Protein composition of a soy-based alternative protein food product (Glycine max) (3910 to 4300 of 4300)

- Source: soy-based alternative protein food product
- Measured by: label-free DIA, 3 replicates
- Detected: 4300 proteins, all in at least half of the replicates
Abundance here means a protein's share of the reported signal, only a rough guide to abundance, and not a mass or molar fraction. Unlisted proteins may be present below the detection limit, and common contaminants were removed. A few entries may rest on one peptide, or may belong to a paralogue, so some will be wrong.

rank	gene or accession	protein	share (ppm)	detected in
3910	OAS-TL2	Cysteine synthase	1.3	3/3
3911	I1LFH9	1,3-beta-glucan synthase	1.3	2/3
3912	I1JXP5	Coiled-coil domain-containing protein SCD2	1.3	3/3
3913	I1M368	Probable bifunctional methylthioribulose-1-phosphate dehydratase/enolase-phosphatase E1	1.3	3/3
3914	LOC100819623	Protein phosphatase 2A structural subunit	1.3	3/3
3915	A0A0R0FWC3	Uncharacterized protein	1.3	3/3
3916	I1JTQ9	IFRD domain-containing protein	1.3	3/3
3917	A0A0R0H902	GRAS domain-containing protein	1.3	3/3
3918	LOC102669038	Methyltransferase	1.3	3/3
3919	A0A0R0GLR3	3-oxoacyl-[acyl-carrier-protein] synthase	1.2	3/3
3920	LOC100800309	Xanthine dehydrogenase	1.2	3/3
3921	I1JIW7	Vesicle-associated membrane protein 711	1.2	3/3
3922	LOC100808851	Cytochrome P450 monooxygenase	1.2	3/3
3923	C6TF22	Actin-related protein 7	1.2	3/3
3924	A0A0R0G6V6	Exocyst complex component	1.2	3/3
3925	LOC100801986	DUF3143 domain-containing protein	1.2	3/3
3926	K7KAB4	Tyrosine--tRNA ligase	1.2	3/3
3927	A0A0R4J5N8	MYB/HD-like transcription factor	1.2	3/3
3928	LOC100791954	AT-hook motif nuclear-localized protein	1.2	3/3
3929	I1LJX8	Ras-related protein Rab11C	1.2	3/3
3930	A0A0R0L0W7	Phosphofructokinase domain-containing protein	1.2	2/3
3931	A0A0R0FWQ0	CG-1 domain-containing protein	1.2	3/3
3932	I1LEK9	Phosphatase tensin-type domain-containing protein	1.2	3/3
3933	LOC100789864	FAD dependent oxidoreductase domain-containing protein	1.2	2/3
3934	A0A0R0E9A5	ZF-HD dimerization-type domain-containing protein	1.2	3/3
3935	LOC102662178	Protein kinase domain-containing protein	1.2	3/3
3936	I1LM70	FACT complex subunit	1.2	3/3
3937	LOC100785792	Golgin candidate 6	1.2	3/3
3938	GLYMA_09G278600	VHS domain-containing protein	1.2	3/3
3939	I1J870	AP-4 complex subunit epsilon	1.2	2/3
3940	I1LYC8	Uncharacterized protein	1.2	3/3
3941	TUBG2	Tubulin gamma chain	1.2	3/3
3942	A0A0R0F7W2	Conserved oligomeric Golgi complex subunit 3	1.2	3/3
3943	Q39837	Albumin-1	1.2	3/3
3944	A0A0R4J4J7	Uncharacterized protein	1.2	3/3
3945	I1NCJ4	NAD-dependent epimerase/dehydratase domain-containing protein	1.2	2/3
3946	I1NFV5	Plastocyanin-like domain-containing protein	1.2	2/3
3947	CYP7	Peptidyl-prolyl cis-trans isomerase	1.2	3/3
3948	LOC100818985	Trans-cinnamate 4-monooxygenase	1.2	2/3
3949	LOC100820244	J domain-containing protein	1.2	3/3
3950	A0A0R0EFZ7	Intron-binding protein aquarius	1.2	3/3
3951	LOC100819911	glucan endo-1,3-beta-D-glucosidase	1.2	3/3
3952	LOC100793237	Protein kinase domain-containing protein	1.2	3/3
3953	I1KU61	Ribosomal protein L1	1.2	3/3
3954	A0A0R0EL31	WD_REPEATS_REGION domain-containing protein	1.2	3/3
3955	E2FKH2	Sieve element occlusion a	1.2	2/3
3956	LOC100812919	NAB domain-containing protein	1.2	3/3
3957	A0A0R0JRF7	Activating signal cointegrator 1 complex subunit 3	1.2	3/3
3958	LOC100127429	Sucrose-phosphate synthase	1.2	3/3
3959	A0A0R0GNB5	Nuclear pore complex protein NUP160 domain-containing protein	1.2	2/3
3960	I1JPP8	histidine--tRNA ligase	1.2	3/3
3961	I1M8Q0	C2HC zinc finger plants domain-containing protein	1.2	3/3
3962	A0A0R0GU71	C2 domain-containing protein	1.2	3/3
3963	A0A0R0E840	Exocyst subunit Exo70 family protein	1.1	3/3
3964	atpF	ATP synthase subunit b, chloroplastic	1.1	3/3
3965	LOC100500610	thioredoxin-dependent peroxiredoxin	1.1	2/3
3966	LOC100804696	Prostaglandin E synthase 2	1.1	3/3
3967	LOC100305469	HMA domain-containing protein	1.1	3/3
3968	LOC100527545	RRM domain-containing protein	1.1	3/3
3969	LOC100795339	WPP domain-containing protein	1.1	3/3
3970	A0A0R0HDU0	Isopropylmalate dehydrogenase-like domain-containing protein	1.1	3/3
3971	LOC547973	HMA domain-containing protein	1.1	2/3
3972	I1K0B2	ATP synthase delta chain, chloroplastic	1.1	3/3
3973	LOC100776416	Glycosyltransferase	1.1	3/3
3974	LOC100804998	Membrane magnesium transporter	1.1	2/3
3975	LOC100787207	non-reducing end alpha-L-arabinofuranosidase	1.1	3/3
3976	LOC100305404	NAK-type protein kinase	1.1	2/3
3977	GLYMA_16G026500	Uncharacterized protein	1.1	2/3
3978	ifs1	Isoflavone synthase	1.1	2/3
3979	I1M017	peptidylprolyl isomerase	1.1	3/3
3980	LOC100803331	Strictosidine synthase conserved region domain-containing protein	1.1	3/3
3981	I1KN08	WD_REPEATS_REGION domain-containing protein	1.1	3/3
3982	LOC100783802	Ubiquinone biosynthesis O-methyltransferase, mitochondrial	1.1	2/3
3983	LOC100791430	CG-1 domain-containing protein	1.1	3/3
3984	A0A0R0HW97	Dihydrolipoamide acetyltransferase component of pyruvate dehydrogenase complex	1.1	3/3
3985	LOC100793883	ATP-dependent 6-phosphofructokinase	1.1	3/3
3986	LOC100791491	Cleft lip and palate associated transmembrane protein	1.1	3/3
3987	I1KVX9	Vacuolar protein-sorting-associated protein 36	1.1	3/3
3988	GIP1	Probable aspartic proteinase GIP1	1.1	2/3
3989	I1NJ95	Rab-GAP TBC domain-containing protein	1.1	2/3
3990	A0A0R0GUQ8	Uroporphyrinogen decarboxylase	1.1	2/3
3991	I1JIL3	Serine/threonine protein phosphatase 2A regulatory subunit	1.1	3/3
3992	I1M998	ER membrane protein complex subunit 4	1.1	2/3
3993	LOC100816840	Clp R domain-containing protein	1.1	3/3
3994	LOC100526992	Elongator complex protein 1	1.1	3/3
3995	I1KYB1	Pyridoxal phosphate homeostasis protein	1.1	3/3
3996	I1LWD7	Calmodulin-binding protein	1.1	2/3
3997	A0A0R0IPX8	Inositol oxygenase	1.1	3/3
3998	C6THV2	Ran guanine nucleotide release factor	1.1	3/3
3999	LOC100787210	Adenosylhomocysteinase	1.1	3/3
4000	LOC100804273	PRA1 family protein	1.1	2/3
4001	I1M8I3	Nucleobase-ascorbate transporter 3	1.1	2/3
4002	I1K6J1	Glutamate--cysteine ligase	1.1	3/3
4003	LOC100499935	60S ribosomal protein L13	1.1	3/3
4004	GLYMA_01G104900	40S ribosomal protein S11 N-terminal domain-containing protein	1.1	3/3
4005	A0A0R0I6K5	Protein-lysine N-methyltransferase GLYMA_09G103300	1.1	3/3
4006	LOC100801296	Clp R domain-containing protein	1	3/3
4007	GLYMA_20G219800	Protein pelota homolog	1	2/3
4008	GLYMA_07G041100	Exocyst subunit Exo70 family protein	1	2/3
4009	A0A0R0IUA4	Pinin/SDK/MemA protein domain-containing protein	1	3/3
4010	LOC100777309	Carboxypeptidase	1	3/3
4011	I1LTR6	Protein TIC 100	1	3/3
4012	LOC100818149	Selenoprotein H	1	3/3
4013	LOC100794184	Acetyltransf_11 domain-containing protein	1	3/3
4014	I1M5N7	D-glycerate 3-kinase, chloroplastic	1	3/3
4015	LOC100789988	SEC7 domain-containing protein	1	3/3
4016	A0A0R4J5Y3	Uridine kinase	1	3/3
4017	A0A0R0IA81	Nudix hydrolase domain-containing protein	1	2/3
4018	I1M9V9	L-arabinokinase	1	2/3
4019	A0A0R0HUD3	EF-hand domain-containing protein	1	3/3
4020	A0A0R0EZ66	Polygalacturonase	1	3/3
4021	A0A0R0G1E8	Uncharacterized protein	1	3/3
4022	I1KA89	Histone chaperone domain-containing protein	1	3/3
4023	PEPC4	phosphoenolpyruvate carboxylase	1	3/3
4024	LOC100815374	K-stimulated pyrophosphate-energized sodium pump protein	1	2/3
4025	A0A0R4J4U0	Carotenoid 9,10(9',10')-cleavage dioxygenase 1	0.99	2/3
4026	I1L1L2	DNA-directed RNA polymerase subunit beta	0.99	3/3
4027	LOC100801044	Translation initiation factor eIF-2B subunit beta	0.99	3/3
4028	accA-2	acetyl-CoA carboxytransferase	0.99	3/3
4029	I1MRI5	isoleucine--tRNA ligase	0.99	3/3
4030	I1LWF0	Peroxidase	0.99	2/3
4031	GSTL6	Lambda class glutathione S-transferase	0.98	2/3
4032	A0A0R0FCE0	Conserved oligomeric Golgi complex subunit 2	0.98	2/3
4033	I1J5P6	Haloacid dehalogenase-like hydrolase domain-containing protein 3	0.98	3/3
4034	LOC100305484	40S ribosomal protein S7	0.97	2/3
4035	I1K1F8	Alpha-L-fucosidase	0.96	2/3
4036	I1L5M2	DUF642 domain-containing protein	0.95	3/3
4037	GLYMA_11G205700	Ribosomal protein L6 alpha-beta domain-containing protein	0.95	3/3
4038	A0A0R0JJE4	PPIase cyclophilin-type domain-containing protein	0.95	2/3
4039	I1LG83	Uncharacterized protein	0.95	2/3
4040	A0A0R0G0X8	RRM domain-containing protein	0.95	2/3
4041	I1LKR2	RRM domain-containing protein	0.94	3/3
4042	A0A0R0K3Y3	Calcium-dependent protein kinase	0.94	3/3
4043	A0A0R0F2V7	DUF4704 domain-containing protein	0.94	3/3
4044	A0A0R0IHC2	Prostaglandin E synthase 2	0.94	2/3
4045	I1KHV8	GDP-Man:Man(3)GlcNAc(2)-PP-Dol alpha-1,2-mannosyltransferase	0.94	3/3
4046	LOC100799136	D-isomer specific 2-hydroxyacid dehydrogenase NAD-binding domain-containing protein	0.93	3/3
4047	C6T074	Mitochondrial import inner membrane translocase subunit	0.93	3/3
4048	I1L6B9	CBS domain-containing protein	0.93	3/3
4049	I1JA30	RanBD1 domain-containing protein	0.92	3/3
4050	LOC100791269	Nitroreductase domain-containing protein	0.92	3/3
4051	LOC100788622	Insulin-degrading enzyme-like 1, peroxisomal	0.92	2/3
4052	A0A0R0FZ83	Importin N-terminal domain-containing protein	0.92	2/3
4053	LOC100786117	Uncharacterized protein	0.91	3/3
4054	LOC100811719	Cysteine proteinase	0.91	2/3
4055	A0A0R0HTW9	Protein kinase domain-containing protein	0.91	3/3
4056	LOC100820468	Subtilisin-like protease	0.9	3/3
4057	GLYMA_04G134800	Mind bomb SH3 repeat domain-containing protein	0.9	3/3
4058	A0A0R0H6P7	Vacuolar fusion protein MON1 homolog	0.9	2/3
4059	C6TME8	Vesicle-associated membrane protein 714	0.89	2/3
4060	ALDH2B2	Aldehyde dehydrogenase domain-containing protein	0.89	3/3
4061	C6TF29	Nudix hydrolase domain-containing protein	0.89	3/3
4062	LOC100785741	Nuclear pore complex protein Nup85	0.89	3/3
4063	LOC100812574	CW7	0.89	3/3
4064	LOC100816083	Serine aminopeptidase S33 domain-containing protein	0.89	3/3
4065	A0A0R0JPD9	PDZ domain-containing protein	0.88	3/3
4066	LOC100795917	Proteasome-associated protein ECM29 homolog	0.88	3/3
4067	LOC100797528	Fe2OG dioxygenase domain-containing protein	0.88	2/3
4068	A0A0R0H9Z0	Conserved oligomeric Golgi complex subunit 7	0.88	3/3
4069	A0A0R0ILW8	alanine--glyoxylate transaminase	0.88	3/3
4070	LOC100806175	U-box domain-containing protein	0.88	2/3
4071	LOC100784636	Thaumatin-like protein	0.87	3/3
4072	A0A0R0EH01	AAA+ ATPase domain-containing protein	0.87	3/3
4073	LOC100805646	GYF domain-containing protein	0.87	3/3
4074	A0A0R0JBP2	Ras-related protein RABA1f	0.87	2/3
4075	A0A0R0KAJ9	CCZ1/INTU/HSP4 first Longin domain-containing protein	0.87	2/3
4076	LOC100807264	Importin N-terminal domain-containing protein	0.87	2/3
4077	A0A0R0GVK2	DOG1 domain-containing protein	0.87	2/3
4078	LOC100789252	Single-stranded DNA-binding protein WHY1, chloroplastic	0.86	2/3
4079	LOC100819714	Glycine cleavage system P protein	0.86	2/3
4080	I1LEN2	Sulfhydryl oxidase	0.86	3/3
4081	C6TAM5	Mitogen-activated protein kinase	0.85	2/3
4082	LOC100305468	Membrane magnesium transporter	0.85	2/3
4083	A0A0R0J9H2	UTP--glucose-1-phosphate uridylyltransferase	0.85	2/3
4084	LOC100778826	Probable cytosolic iron-sulfur protein assembly protein CIAO1 homolog	0.84	3/3
4085	A0A0R0K0B9	Partial AB-hydrolase lipase domain-containing protein	0.84	2/3
4086	A0A0R0JRG7	Uncharacterized protein	0.84	3/3
4087	I1KL35	DUF7798 domain-containing protein	0.84	2/3
4088	LOC100802665	Histidinol dehydrogenase, chloroplastic	0.84	3/3
4089	A0A0R0JRL1	Nuclear pore complex protein NUP205	0.84	3/3
4090	I1KDU3	Probable bifunctional methylthioribulose-1-phosphate dehydratase/enolase-phosphatase E1	0.83	3/3
4091	GLYMA_08G021000	CHCH domain-containing protein	0.83	3/3
4092	LOC100779428	Glycosyltransferase	0.83	2/3
4093	I1JQX2	Protein transport protein SEC23	0.83	3/3
4094	A0A0R0E5T2	G-patch domain-containing protein	0.83	3/3
4095	I1JJE9	Serine/threonine-protein phosphatase	0.82	2/3
4096	LOC100802941	H15 domain-containing protein	0.82	3/3
4097	GLYMA_15G076500	Auxin-repressed protein	0.81	2/3
4098	LOC100811411	NADP-dependent oxidoreductase domain-containing protein	0.81	3/3
4099	2ODDC23	Homoarginine-6-hydroxylase 2-ODD-C23	0.81	2/3
4100	ERA1B	Protein farnesyltransferase subunit beta	0.81	2/3
4101	A0A0R0HX26	Calcium-dependent protein kinase 1	0.8	3/3
4102	I1LAK9	hydroxyethylthiazole kinase	0.8	3/3
4103	I1MTH1	Pantothenate kinase 2	0.8	3/3
4104	LOC100500390	50S ribosomal protein L9, chloroplastic	0.8	3/3
4105	LOC100797651	RING-type domain-containing protein	0.8	3/3
4106	A0A0R0I2Q8	Arf-GAP domain-containing protein	0.8	2/3
4107	LOC100793265	Major facilitator superfamily (MFS) profile domain-containing protein	0.79	3/3
4108	A0A0R4J5I5	serine O-acetyltransferase	0.79	3/3
4109	LOC100793288	mRNA cap-binding protein	0.79	3/3
4110	I1MIZ1	11-oxo-beta-amyrin 30-oxidase	0.79	2/3
4111	LOC100805267	Pectinesterase inhibitor domain-containing protein	0.79	3/3
4112	A0A0R0GDE6	YbaK/aminoacyl-tRNA synthetase-associated domain-containing protein	0.79	3/3
4113	I1JD36	RNase_PH domain-containing protein	0.78	3/3
4114	LOC100812934	RRM domain-containing protein	0.78	3/3
4115	LOC100306072	Ubiquitin-related modifier 1 homolog	0.78	3/3
4116	LOC100803204	aspartate kinase	0.78	3/3
4117	A0A0R0HVB7	EF-hand domain-containing protein	0.77	3/3
4118	K7K223	PPR_long domain-containing protein	0.76	3/3
4119	LOC100776079	Bacterial surface antigen (D15) domain-containing protein	0.76	3/3
4120	K7KQ62	(S)-2-hydroxy-acid oxidase	0.76	3/3
4121	LOC100804226	Glycine-rich protein	0.76	3/3
4122	A0A0R0J570	RING-type E3 ubiquitin transferase	0.75	3/3
4123	MGD A	Probable monogalactosyldiacylglycerol synthase, chloroplastic	0.75	3/3
4124	I1JSW6	WD_REPEATS_REGION domain-containing protein	0.75	2/3
4125	I1M6F4	Cellulose synthase-like protein E6	0.74	3/3
4126	LOC100527612	BRISC and BRCA1-A complex member 1	0.73	2/3
4127	I1J9K7	Uncharacterized protein	0.73	3/3
4128	LOC100804714	Strictosidine synthase conserved region domain-containing protein	0.72	2/3
4129	LOC100804606	Uncharacterized protein	0.71	3/3
4130	A0A0R0F8V6	Sialidase domain-containing protein	0.71	2/3
4131	I1KP16	EF-hand domain-containing protein	0.71	2/3
4132	A0A0R0JP46	Translation factor GUF1 homolog, mitochondrial	0.71	2/3
4133	LOC100814503	Tyrosine-protein phosphatase domain-containing protein	0.71	3/3
4134	I1KNK8	Smr domain-containing protein	0.7	2/3
4135	K7M1E0	Uncharacterized protein	0.7	3/3
4136	I1LAW9	RNA helicase	0.7	2/3
4137	LOC100799758	Tryptophan synthase beta chain-like PALP domain-containing protein	0.7	2/3
4138	A0A0R0KCQ0	Cellulose synthase (UDP-forming)	0.69	3/3
4139	A0A368UII1	Endonuclease/exonuclease/phosphatase domain-containing protein	0.69	2/3
4140	I1JPR3	Serine/threonine protein phosphatase 2A regulatory subunit	0.69	2/3
4141	A0A0R0J1Z3	Cation/H+ exchanger domain-containing protein	0.68	2/3
4142	LOC100789268	3-phosphoshikimate 1-carboxyvinyltransferase	0.68	2/3
4143	LOC100811525	riboflavin kinase	0.68	3/3
4144	A0A368UIF6	Pescadillo homolog	0.68	3/3
4145	LOC100802221	Rubisco LSMT substrate-binding domain-containing protein	0.68	2/3
4146	LOC100804069	PPR_long domain-containing protein	0.68	3/3
4147	A0A0R0FHX9	THO complex subunit 5B	0.68	3/3
4148	LOC100788964	Beta-catenin-like protein 1 N-terminal domain-containing protein	0.68	3/3
4149	LOC100305453	Dhs1	0.67	3/3
4150	I1K4M6	C2 domain-containing protein	0.66	2/3
4151	LOC100815584	5'-nucleotidase	0.66	2/3
4152	K7LR87	Fe2OG dioxygenase domain-containing protein	0.66	2/3
4153	LOC100809080	glucose-6-phosphate 1-epimerase	0.66	3/3
4154	A0A0R0HAW4	poly(ADP-ribose) glycohydrolase	0.65	2/3
4155	LOC100808218	Heat shock 70 kDa protein 16	0.65	2/3
4156	I1MC26	Vacuolar protein sorting-associated protein 35	0.65	2/3
4157	LOC100787264	TRAPP II complex TRAPPC10 C-terminal domain-containing protein	0.65	3/3
4158	K7N5I3	ENTH domain-containing protein	0.65	2/3
4159	LOC102670206	Vinorine synthase-like	0.65	3/3
4160	LOC100785241	Cytochrome P450	0.65	3/3
4161	LOC100797431	TOG domain-containing protein	0.65	3/3
4162	A0A368UHZ3	XRCC1_N domain-containing protein	0.64	2/3
4163	LOC100778492	Subtilisin-like protease SBT1.6	0.64	2/3
4164	A0A0R0EX84	Neutral ceramidase	0.64	3/3
4165	C6SXT9	Ubiquitin-like domain-containing protein	0.64	2/3
4166	GLYMA_09G082900	Glycosyltransferase	0.63	3/3
4167	GLYMA_01G148700	SET domain-containing protein	0.63	2/3
4168	A0A0R0H0Q5	methionine--tRNA ligase	0.63	2/3
4169	LOC100797950	Protein-lysine N-methyltransferase GLYMA_18G292800	0.63	3/3
4170	A0A0R0IFL2	Protein kinase domain-containing protein	0.63	2/3
4171	A0A0R0IUV8	Cullin family profile domain-containing protein	0.62	2/3
4172	A0A0R0EKH1	Fungal lipase-like domain-containing protein	0.61	3/3
4173	A0A0R0EML7	CID domain-containing protein	0.61	2/3
4174	I1LB22	Hexosyltransferase	0.61	3/3
4175	LOC100794403	Membrane-associated 30 kDa protein, chloroplastic	0.61	3/3
4176	LOC100815413	Subtilisin-like protease	0.61	2/3
4177	A0A0R4J5Z2	RNA helicase	0.6	3/3
4178	I1M130	3-dehydrosphinganine reductase	0.6	2/3
4179	LOC100803142	Chorein N-terminal domain-containing protein	0.6	3/3
4180	I1KN28	Uncharacterized protein	0.6	2/3
4181	A0A0R0JPR5	1,3-beta-glucan synthase	0.6	2/3
4182	A0A0R0FRF9	ENTH domain-containing protein	0.6	2/3
4183	LOC100819151	Isocitrate dehydrogenase	0.6	3/3
4184	HDA6	Histone deacetylase domain-containing protein	0.59	3/3
4185	I1KFK3	Transcription factor CBF/NF-Y/archaeal histone domain-containing protein	0.59	3/3
4186	LOC100797694	PPR_long domain-containing protein	0.59	3/3
4187	C6T717	protein-serine/threonine phosphatase	0.59	2/3
4188	LOC100795235	V-type proton ATPase subunit E	0.58	3/3
4189	LOC100784557	RNA helicase	0.58	3/3
4190	A0A0R0K3I8	THO complex subunit 5B	0.58	2/3
4191	LOC100783023	Importin N-terminal domain-containing protein	0.58	3/3
4192	LOC100791653	Glycosyltransferase	0.57	2/3
4193	LOC100780055	WPP domain-interacting tail-anchored protein 1	0.57	3/3
4194	LOC100803306	Metal-nicotianamine transporter YSL1	0.57	3/3
4195	A0A0R0JWS9	Aminomethyltransferase folate-binding domain-containing protein	0.57	3/3
4196	I1KKN4	C3H1-type domain-containing protein	0.57	3/3
4197	LOC100792715	Hydrophobic seed protein domain-containing protein	0.57	3/3
4198	LOC100817796	O-fucosyltransferase family protein	0.57	3/3
4199	LOC100815703	Inositol-1,3,4-trisphosphate 5/6-kinase	0.57	3/3
4200	A0A0R0LIE7	Protein kinase domain-containing protein	0.57	2/3
4201	A0A0R0JPC5	methionyl-tRNA formyltransferase	0.56	3/3
4202	C6SXE4	PHD finger-like domain-containing protein 5B	0.55	3/3
4203	A0A0R0FSS6	Aberrant root formation protein 4	0.54	3/3
4204	A0A0R0KP44	Trafficking protein particle complex subunit 6B	0.54	3/3
4205	LOC100527261	CUE domain-containing protein	0.54	2/3
4206	LOC100775744	Gamma-glutamylcyclotransferase family protein	0.54	2/3
4207	LOC100818725	Eukaryotic translation initiation factor 3 subunit G	0.53	3/3
4208	I1JJV2	choline-phosphate cytidylyltransferase	0.53	3/3
4209	A0A0R0IRJ4	Obg-like ATPase 1	0.53	3/3
4210	LOC100781480	GYF domain-containing protein	0.53	2/3
4211	A0A0R0INP3	Phosphatidylserine decarboxylase proenzyme 2	0.53	3/3
4212	LOC100812726	Lariat debranching enzyme C-terminal domain-containing protein	0.52	3/3
4213	GLYMA_19G020300	DUF7906 domain-containing protein	0.52	2/3
4214	LOC100814404	MPN domain-containing protein	0.52	3/3
4215	A0A0R0HBF0	Protein transport protein sec16	0.52	2/3
4216	LOC102668537	Methyltransferase	0.51	3/3
4217	LOC100807743	ribose-phosphate diphosphokinase	0.51	3/3
4218	A0A0R0J9N0	Importin N-terminal domain-containing protein	0.51	2/3
4219	A0A0R0EGX0	Histone deacetylase interacting domain-containing protein	0.51	2/3
4220	A0A0R0LAR1	SEC7 domain-containing protein	0.5	3/3
4221	LOC100305706	40S ribosomal protein S26	0.5	2/3
4222	LOC100815240	Protein arginine N-methyltransferase	0.5	2/3
4223	A0A0R0GU21	CNNM transmembrane domain-containing protein	0.5	2/3
4224	A0A0R0HRN6	arginine--tRNA ligase	0.49	2/3
4225	A0A0R0EF73	Protein MON2 homolog	0.49	2/3
4226	C6SWY2	Uncharacterized protein	0.49	2/3
4227	LOC100790392	Uncharacterized protein	0.48	2/3
4228	A0A0R0FJ88	5'-nucleotidase domain-containing protein 4	0.48	2/3
4229	A0A0R0I715	Tubulin-specific chaperone D C-terminal domain-containing protein	0.47	2/3
4230	I1JYX2	Vacuolar protein sorting-associated protein 45 homolog	0.47	3/3
4231	K7KMQ4	Peroxisomal membrane protein PEX14	0.47	3/3
4232	LOC100791096	Dephospho-CoA kinase	0.47	2/3
4233	A0A0R0JET0	BEACH domain-containing protein B	0.46	3/3
4234	I1LVA7	NAD(P)-bd_dom domain-containing protein	0.46	2/3
4235	I1JZG1	Methyltransferase type 11 domain-containing protein	0.46	3/3
4236	A0A0R0I2D3	Thiaminase-2/PQQC domain-containing protein	0.46	2/3
4237	LOC100793116	RINT1-like protein MAG2	0.46	3/3
4238	LOC100808536	non-specific serine/threonine protein kinase	0.46	2/3
4239	GLYMA_12G226100	protein-serine/threonine phosphatase	0.45	3/3
4240	VSPB	Stem 31 kDa glycoprotein	0.45	2/3
4241	I1L954	Threonine dehydratase	0.45	3/3
4242	I1L4N6	Trafficking protein particle complex subunit 11 domain-containing protein	0.44	2/3
4243	GLYMA_11G184600	Serine/threonine-protein phosphatase 2A activator	0.44	3/3
4244	rpoA	DNA-directed RNA polymerase subunit alpha	0.44	3/3
4245	A0A0R0KFI6	Uncharacterized protein	0.42	3/3
4246	A0A0R0FXF3	4a-hydroxytetrahydrobiopterin dehydratase	0.42	3/3
4247	A0A0R0KIZ5	Sec39 domain-containing protein	0.42	2/3
4248	I1MMH5	Pectin acetylesterase	0.41	3/3
4249	LOC100793100	PPR_long domain-containing protein	0.41	3/3
4250	I1KIF1	ATP-dependent RNA helicase	0.4	3/3
4251	LOC100780391	Adenosine kinase	0.4	3/3
4252	LOC100793405	Enoyl reductase (ER) domain-containing protein	0.4	3/3
4253	A0A0R0K7D0	Uncharacterized protein	0.39	2/3
4254	LOC100803981	C3H1-type domain-containing protein	0.39	2/3
4255	I1JCC5	Conserved oligomeric Golgi complex subunit 8	0.38	2/3
4256	A0A0R0EEL5	SAP domain-containing protein	0.37	3/3
4257	I1KNI0	PB1 domain-containing protein	0.37	3/3
4258	A0A0R0IFK3	Potassium transporter	0.36	2/3
4259	I1M5Z6	Magnesium transporter	0.35	2/3
4260	LOC100784680	50S ribosomal protein L4	0.34	3/3
4261	LOC100788968	ArsA/GET3 Anion-transporting ATPase-like domain-containing protein	0.34	3/3
4262	A0A0R0IYH0	phosphatidyl-N-methylethanolamine N-methyltransferase	0.33	2/3
4263	I1LN58	Vesicle transport protein	0.32	2/3
4264	A0A0R0HIX3	LanC-like protein GCR2	0.32	3/3
4265	LOC100801468	FAS1 domain-containing protein	0.32	3/3
4266	LOC100783220	Mitochondrial import inner membrane translocase subunit	0.32	2/3
4267	LOC100793075	Cytochrome P450	0.31	2/3
4268	COI1	Coronatine-insensitive 1	0.31	2/3
4269	I1JEQ4	5'-deoxynucleotidase	0.3	3/3
4270	Q6PP98	Protein-serine/threonine kinase	0.3	3/3
4271	I1MZ89	Folylpolyglutamate synthase	0.3	2/3
4272	I1N756	Peptide deformylase	0.3	3/3
4273	A0A0R0KPX5	Histidine phosphatase family protein	0.29	3/3
4274	I1J8A7	Plant intracellular Ras-group-related LRR protein 4	0.27	2/3
4275	I1KN24	Chromatin-remodeling complex ATPase	0.26	3/3
4276	A0A0R0IRN6	Malate dehydrogenase	0.26	3/3
4277	A0A0R0FS32	Short-chain dehydrogenase TIC 32, chloroplastic	0.26	2/3
4278	LOC100776636	Pectinesterase inhibitor domain-containing protein	0.26	2/3
4279	I1LUH8	C3H-type 1 Zn transcription factor	0.25	3/3
4280	I1M094	MI domain-containing protein	0.24	2/3
4281	K7KMS0	BAT2 N-terminal domain-containing protein	0.23	2/3
4282	CYP82A3	Cytochrome P450 82A3	0.23	2/3
4283	LOC100785008	4a-hydroxytetrahydrobiopterin dehydratase	0.23	2/3
4284	LOC100787039	PUM-HD domain-containing protein	0.23	3/3
4285	LOC100808248	Sialate O-acetylesterase domain-containing protein	0.21	3/3
4286	I1JMN3	PPR_long domain-containing protein	0.21	2/3
4287	I1K2Q0	Hyccin	0.2	2/3
4288	A0A0R0L2F8	Trichome birefringence-like N-terminal domain-containing protein	0.2	2/3
4289	I1JMK1	CNH domain-containing protein	0.19	2/3
4290	A0A0R0FPN7	AT-hook motif nuclear-localized protein	0.19	2/3
4291	A0A0R0JJ72	Sister chromatid cohesion protein	0.18	3/3
4292	A0A0R0G9J4	Centromere/kinetochore protein zw10-like protein	0.18	2/3
4293	LOC100799127	Peptidase M48 domain-containing protein	0.17	2/3
4294	I1KUK8	Protein RETICULATA-RELATED 1, chloroplastic	0.16	3/3
4295	I1L748	DNA-directed RNA polymerase subunit	0.16	2/3
4296	A0A0R0KP83	5'-3' exoribonuclease	0.16	2/3
4297	LOC100777777	DNA/pantothenate metabolism flavoprotein C-terminal domain-containing protein	0.15	2/3
4298	C6T8U3	CCR4-NOT transcription complex subunit 11	0.13	3/3
4299	A0A0R0GH40	GOLD domain-containing protein	0.085	2/3
4300	A0A0R0GNV7	Phosphoribosylformimino-5-aminoimidazole carboxamide ribotide isomerase	0.057	2/3